# Zea mays Ubiquitin-conjugating enzyme E2 36 (LOC103651370) [A0A1D6NG27]

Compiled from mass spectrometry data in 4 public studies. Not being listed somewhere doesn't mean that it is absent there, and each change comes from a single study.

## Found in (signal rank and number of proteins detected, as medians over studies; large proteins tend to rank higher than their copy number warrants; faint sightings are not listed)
root [rank 710 of 5200 (1 study)]
leaf [rank 510 of 1600 (2 studies, 400 to 630)]
root (Zea mays with Herbaspirillum seropedicae) [rank 500 of 1000 (1 study)]